Dmel\CG3841, Carboxylic ester hydrolase in Drosophila melanogaster

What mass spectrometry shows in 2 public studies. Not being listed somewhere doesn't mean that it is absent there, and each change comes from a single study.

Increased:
whole third instar Drosophila melanogaster larvae | heterozygous dilp1 mutation vs mtDNA mutator alone | 2.1-fold (n=4)

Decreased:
dissected guts of adult male Drosophila melanogaster | P. entomophila infection (6 h) vs uninfected | 1.5-fold (n=5)
dissected guts of adult male Drosophila melanogaster | P. entomophila infection (16 h) vs uninfected | 2.3-fold (n=5)
dissected guts of adult female Drosophila melanogaster | P. entomophila infection (16 h) vs uninfected | 3.1-fold (n=5)